## SERPINB10 (Serpin family B member 10), Oryctolagus cuniculus

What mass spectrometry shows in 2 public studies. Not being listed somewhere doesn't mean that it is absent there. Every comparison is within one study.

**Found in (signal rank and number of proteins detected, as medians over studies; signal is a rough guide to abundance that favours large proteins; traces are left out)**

* liver	no. 580 of 1100 (1 study)
* liver (Oryctolagus cuniculus with Rabbit haemorrhagic disease virus)	no. 830 of 1200 (1 study)

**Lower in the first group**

* 6 weeks after Schistosoma japonicum infection vs before infection, in serum of New Zealand rabbits depleted of albumin and IgG: 3.7× (n=3, technical repeats)